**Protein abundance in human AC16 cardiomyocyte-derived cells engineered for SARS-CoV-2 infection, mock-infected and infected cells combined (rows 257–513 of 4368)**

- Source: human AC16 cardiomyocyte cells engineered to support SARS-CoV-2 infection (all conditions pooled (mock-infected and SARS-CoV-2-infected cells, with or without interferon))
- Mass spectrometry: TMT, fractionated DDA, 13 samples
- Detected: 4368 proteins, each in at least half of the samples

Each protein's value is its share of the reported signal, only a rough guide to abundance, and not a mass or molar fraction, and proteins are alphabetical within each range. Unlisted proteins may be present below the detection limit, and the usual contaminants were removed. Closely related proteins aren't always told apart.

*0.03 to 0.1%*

| Gene | Protein |
| --- | --- |
| ABCE1 | ATP-binding cassette sub-family E member 1 |
| ABCF1 | ATP-binding cassette sub-family F member 1 |
| ACADVL | Very long-chain specific acyl-CoA dehydrogenase, mitochondrial |
| ACIN1 | Apoptotic chromatin condensation inducer in the nucleus |
| ACO2 | Aconitate hydratase, mitochondrial |
| ADAR | Double-stranded RNA-specific adenosine deaminase |
| ADH5 | Alcohol dehydrogenase class-3 |
| AHCY | Adenosylhomocysteinase |
| AIFM1 | Apoptosis-inducing factor 1, mitochondrial |
| AK2 | Adenylate kinase 2, mitochondrial |
| ALCAM | CD166 antigen |
| ALDH7A1 | Alpha-aminoadipic semialdehyde dehydrogenase |
| ANP32E | Acidic leucine-rich nuclear phosphoprotein 32 family member E |
| ANXA11 | Annexin A11 |
| ANXA5 | Annexin A5 |
| AP2B1 | AP-2 complex subunit beta |
| ARCN1 | Coatomer subunit delta |
| ARHGDIA | Rho GDP-dissociation inhibitor 1 |
| ARPC1A | Actin related protein 2/3 complex subunit 1A |
| ATIC | Bifunctional purine biosynthesis protein ATIC |
| ATP2A2 | Sarcoplasmic/endoplasmic reticulum calcium ATPase 2 |
| ATP5PD | ATP synthase peripheral stalk subunit d, mitochondrial |
| ATXN2L | Ataxin-2-like protein |
| BAG3 | BAG family molecular chaperone regulator 3 |
| BASP1 | Brain acid soluble protein 1 |
| BCLAF1 | Bcl-2-associated transcription factor 1 |
| BUB3 | Mitotic checkpoint protein BUB3 |
| CAPRIN1 | Caprin-1 |
| CAPZA1 | F-actin-capping protein subunit alpha-1 |
| CAST | Calpastatin |
| CAVIN1 | Caveolae-associated protein 1 |
| CBR1 | Carbonyl reductase [NADPH] 1 |
| CBX5 | Chromobox protein homolog 5 |
| CCAR2 | Cell cycle and apoptosis regulator protein 2 |
| CCN1 | CCN family member 1 |
| CD44 | CD44 antigen |
| CDK1 | Cyclin-dependent kinase 1 |
| CDV3 | Protein CDV3 homolog |
| CEP170 | Centrosomal protein of 170 kDa |
| CHD4 | Chromodomain-helicase-DNA-binding protein 4 |
| CHORDC1 | Cysteine and histidine-rich domain-containing protein 1 |
| CNN2 | Calponin-2 |
| COL6A3 | Collagen alpha-3(VI) chain |
| COPB2 | Coatomer subunit beta' |
| COPG1 | Coatomer subunit gamma-1 |
| COTL1 | Coactosin-like protein |
| COX5B | Cytochrome c oxidase subunit 5B, mitochondrial |
| CTPS1 | CTP synthase 1 |
| CUL4B | Cullin-4B |
| DARS1 | Aspartate--tRNA ligase, cytoplasmic |
| DBN1 | Drebrin |
| DCTN1 | Dynactin subunit 1 |
| DDX17 | Probable ATP-dependent RNA helicase DDX17 |
| DDX39B | Spliceosome RNA helicase DDX39B |
| DDX3X | ATP-dependent RNA helicase DDX3X |
| DDX46 | Probable ATP-dependent RNA helicase DDX46 |
| DEK | Protein DEK |
| DHX15 | ATP-dependent RNA helicase DHX15 |
| DIAPH1 | Protein diaphanous homolog 1 |
| DNAJA1 | DnaJ homolog subfamily A member 1 |
| DNAJB1 | DnaJ homolog subfamily B member 1 |
| DNAJC7 | DnaJ homolog subfamily C member 7 |
| DNMT1 | DNA (cytosine-5)-methyltransferase 1 |
| DSTN | Destrin |
| EBNA1BP2 | Probable rRNA-processing protein EBP2 |
| EEA1 | Early endosome antigen 1 |
| EFTUD2 | 116 kDa U5 small nuclear ribonucleoprotein component |
| EIF2S1 | Eukaryotic translation initiation factor 2 subunit 1 |
| EIF2S2 | Eukaryotic translation initiation factor 2 subunit 2 |
| EIF2S3/EIF2S3B | Eukaryotic translation initiation factor 2 subunit 3 |
| EIF3B | Eukaryotic translation initiation factor 3 subunit B |
| EIF3C/EIF3CL | Eukaryotic translation initiation factor 3 subunit C |
| EIF3D | Eukaryotic translation initiation factor 3 subunit D |
| EIF3I | Eukaryotic translation initiation factor 3 subunit I |
| EIF4B | Eukaryotic translation initiation factor 4B |
| EIF5B | Eukaryotic translation initiation factor 5B |
| ELAVL1 | ELAV-like protein 1 |
| EPB41L2 | Band 4.1-like protein 2 |
| FAM114A1 | Protein NOXP20 |
| FEN1 | Flap endonuclease 1 |
| FH | Fumarate hydratase, mitochondrial |
| FHL1 | Four and a half LIM domains protein 1 |
| FLII | Protein flightless-1 homolog |
| FSCN1 | Fascin |
| FTL | Ferritin light chain |
| FUBP3 | Far upstream element-binding protein 3 |
| FUS | RNA-binding protein FUS |
| FXR1 | RNA-binding protein FXR1 |
| G3BP1 | Ras GTPase-activating protein-binding protein 1 |
| GLUD1/GLUD2 | Glutamate dehydrogenase 1, mitochondrial |
| GMPS | GMP synthase [glutamine-hydrolyzing] |
| GOT2 | Aspartate aminotransferase, mitochondrial |
| GSPT1 | Eukaryotic peptide chain release factor GTP-binding subunit ERF3A |
| GTF2I | General transcription factor II-I |
| H1-5 | Histone H1.5 |
| HGS | Hepatocyte growth factor-regulated tyrosine kinase substrate |
| HK1 | Hexokinase-1 |
| HMGB2 | High mobility group protein B2 |
| HNRNPAB | Heterogeneous nuclear ribonucleoprotein A/B |
| HNRNPDL | Heterogeneous nuclear ribonucleoprotein D-like |
| HNRNPUL1 | Heterogeneous nuclear ribonucleoprotein U-like protein 1 |
| HSPA6 | Heat shock 70 kDa protein 6 |
| HSPE1 | 10 kDa heat shock protein, mitochondrial |
| HYOU1 | Hypoxia up-regulated protein 1 |
| IDH2 | Isocitrate dehydrogenase [NADP], mitochondrial |
| IPO5 | Importin-5 |
| KARS1 | Lysine--tRNA ligase |
| LAP3 | Cytosol aminopeptidase |
| LASP1 | LIM and SH3 domain protein 1 |
| LIMS1 | LIM and senescent cell antigen-like-containing domain protein 1 |
| LMO7 | LIM domain only protein 7 |
| LRP1 | Prolow-density lipoprotein receptor-related protein 1 |
| LRPPRC | Leucine-rich PPR motif-containing protein, mitochondrial |
| LRRC59 | Leucine-rich repeat-containing protein 59 |
| MACF1 | Microtubule actin crosslinking factor 1 |
| MAPRE1 | Microtubule-associated protein RP/EB family member 1 |
| MARS1 | Methionine--tRNA ligase, cytoplasmic |
| MAT2A | S-adenosylmethionine synthase isoform type-2 |
| MCM2 | DNA replication licensing factor MCM2 |
| MCM5 | DNA replication licensing factor MCM5 |
| MCM6 | DNA replication licensing factor MCM6 |
| MVP | Major vault protein |
| MYL12A/MYL12B | Myosin regulatory light chain 12A |
| MYL6 | Myosin light polypeptide 6 |
| MYO1B | Unconventional myosin-Ib |
| MYO1C | Unconventional myosin-Ic |
| NACA | Nascent polypeptide-associated complex subunit alpha |
| NANS | N-acetylneuraminate-9-phosphate synthase |
| NARS1 | Asparagine--tRNA ligase, cytoplasmic |
| NCAPH | Condensin complex subunit 2 |
| NOLC1 | Nucleolar and coiled-body phosphoprotein 1 |
| NOP2 | 28S rRNA (cytosine(4447)-C(5))-methyltransferase |
| NPEPPS | Puromycin-sensitive aminopeptidase |
| NUP153 | Nuclear pore complex protein Nup153 |
| NUP62 | Nuclear pore glycoprotein p62 |
| OLA1 | Obg-like ATPase 1 |
| PABPC4 | Polyadenylate-binding protein 4 |
| PACSIN2 | Protein kinase C and casein kinase substrate in neurons protein 2 |
| PAICS | Bifunctional phosphoribosylaminoimidazole carboxylase/phosphoribosylaminoimidazole succinocarboxamide synthetase |
| PAK2 | Serine/threonine-protein kinase PAK 2 |
| PALM2AKAP2 | PALM2-AKAP2 fusion protein |
| PCBP1 | Poly(rC)-binding protein 1 |
| PCBP2 | Poly(rC)-binding protein 2 |
| PCNA | Proliferating cell nuclear antigen |
| PDLIM1 | PDZ and LIM domain protein 1 |
| PDLIM7 | PDZ and LIM domain protein 7 |
| PEBP1 | Phosphatidylethanolamine-binding protein 1 |
| PHB1 | Prohibitin 1 |
| PHB2 | Prohibitin-2 |
| PPA1 | Inorganic pyrophosphatase |
| PPP1CA | Serine/threonine-protein phosphatase PP1-alpha catalytic subunit |
| PRDX6 | Peroxiredoxin-6 |
| PRPF8 | Pre-mRNA-processing-splicing factor 8 |
| PRRC2C | Protein PRRC2C |
| PSMA5 | Proteasome subunit alpha type-5 |
| PSMA6 | Proteasome subunit alpha type-6 |
| PSMC1 | 26S proteasome regulatory subunit 4 |
| PSMC2 | 26S proteasome regulatory subunit 7 |
| PSMC3 | 26S proteasome regulatory subunit 6A |
| PSMD1 | 26S proteasome non-ATPase regulatory subunit 1 |
| PSMD11 | 26S proteasome non-ATPase regulatory subunit 11 |
| PTBP1 | Polypyrimidine tract-binding protein 1 |
| PTGES3 | Prostaglandin E synthase 3 |
| PTPN11 | Tyrosine-protein phosphatase non-receptor type 11 |
| PUF60 | Poly(U)-binding-splicing factor PUF60 |
| QARS1 | Glutamine--tRNA ligase |
| RAB7A | Ras-related protein Rab-7a |
| RAI14 | Ankycorbin |
| RALY | RNA-binding protein Raly |
| RANBP1 | Ran-specific GTPase-activating protein |
| RBM14 | RNA-binding protein 14 |
| RBMX | RNA-binding motif protein, X chromosome |
| RCC2 | Protein RCC2 |
| RDX | Radixin |
| RECQL | ATP-dependent DNA helicase Q1 |
| RNH1 | Ribonuclease inhibitor |
| RPA1 | Replication protein A 70 kDa DNA-binding subunit |
| RPL12 | Large ribosomal subunit protein uL11 |
| RPL13 | Large ribosomal subunit protein eL13 |
| RPL13A | Large ribosomal subunit protein uL13 |
| RPL22 | Large ribosomal subunit protein eL22 |
| RPL23 | Large ribosomal subunit protein uL14 |
| RPL27A | Large ribosomal subunit protein uL15 |
| RPL30 | Large ribosomal subunit protein eL30 |
| RPL32 | Large ribosomal subunit protein eL32 |
| RPL36A | Large ribosomal subunit protein eL42 |
| RPL6 | Large ribosomal subunit protein eL6 |
| RPLP2 | Large ribosomal subunit protein P2 |
| RPN1 | Dolichyl-diphosphooligosaccharide--protein glycosyltransferase subunit 1 |
| RPS11 | Small ribosomal subunit protein uS17 |
| RPS12 | Small ribosomal subunit protein eS12 |
| RPS13 | Small ribosomal subunit protein uS15 |
| RPS17 | Small ribosomal subunit protein eS17 |
| RPS19 | Small ribosomal subunit protein eS19 |
| RPS21 | Small ribosomal subunit protein eS21 |
| RPS5 | Small ribosomal subunit protein uS7 |
| RPS6 | Small ribosomal subunit protein eS6 |
| RPS7 | Small ribosomal subunit protein eS7 |
| RTCB | RNA-splicing ligase RtcB homolog |
| RTRAF | RNA transcription, translation and transport factor protein |
| RUVBL1 | RuvB-like 1 |
| RUVBL2 | RuvB-like 2 |
| S100A10 | Protein S100-A10 |
| SAFB | Scaffold attachment factor B1 |
| SBDS | Ribosome maturation protein SBDS |
| SEPTIN2 | Septin-2 |
| SEPTIN9 | Septin-9 |
| SET/SETSIP | Protein SET |
| SF3A1 | Splicing factor 3A subunit 1 |
| SF3A3 | Splicing factor 3A subunit 3 |
| SF3B1 | Splicing factor 3B subunit 1 |
| SF3B2 | Splicing factor 3B subunit 2 |
| SH3GL1 | Endophilin-A2 |
| SHMT2 | Serine hydroxymethyltransferase, mitochondrial |
| SLC25A5 | ADP/ATP translocase 2 |
| SMC1A | Structural maintenance of chromosomes protein 1A |
| SOD1 | Superoxide dismutase [Cu-Zn] |
| SON | Protein SON |
| SRP9 | Signal recognition particle 9 kDa protein |
| SRRM2 | Serine/arginine repetitive matrix protein 2 |
| SRRT | Serrate RNA effector molecule homolog |
| ST13/ST13P5 | Hsc70-interacting protein |
| STAT1 | Signal transducer and activator of transcription 1-alpha/beta |
| STAU1 | Double-stranded RNA-binding protein Staufen homolog 1 |
| SUB1 | Activated RNA polymerase II transcriptional coactivator p15 |
| SUPT16H | FACT complex subunit SPT16 |
| TALDO1 | Transaldolase |
| TARS1 | Threonine--tRNA ligase 1, cytoplasmic |
| TBCA | Tubulin-specific chaperone A |
| THRAP3 | Thyroid hormone receptor-associated protein 3 |
| TJP2 | Tight junction protein 2 |
| TMOD3 | Tropomodulin-3 |
| TMSB10 | Thymosin beta-10 |
| TOMM70 | Mitochondrial import receptor subunit TOM70 |
| TOP1 | DNA topoisomerase 1 |
| TPM2 | Beta tropomyosin isoform |
| TPT1 | Translationally-controlled tumor protein |
| TPX2 | Targeting protein for Xklp2 |
| TUBB6 | Tubulin beta-6 chain |
| TXLNA | Alpha-taxilin |
| TXNDC5 | Thioredoxin domain-containing protein 5 |
| UACA | Uveal autoantigen with coiled-coil domains and ankyrin repeats |
| UAP1 | UDP-N-acetylhexosamine pyrophosphorylase |
| UBAP2L | Ubiquitin-associated protein 2-like |
| UGDH | UDP-glucose 6-dehydrogenase |
| UPF1 | Regulator of nonsense transcripts 1 |
| UQCRC2 | Cytochrome b-c1 complex subunit 2, mitochondrial |
| USP14 | Ubiquitin carboxyl-terminal hydrolase 14 |
| USP5 | Ubiquitin carboxyl-terminal hydrolase 5 |
| VAPA | Vesicle-associated membrane protein-associated protein A |
| VAPB | Vesicle-associated membrane protein-associated protein B/C |
| VARS1 | Valine--tRNA ligase |
| VBP1 | Prefoldin subunit 3 |
| VDAC2 | Non-selective voltage-gated ion channel VDAC2 |
| XRCC5 | X-ray repair cross-complementing protein 5 |
| YWHAQ | 14-3-3 protein theta |
| ZYX | Zyxin |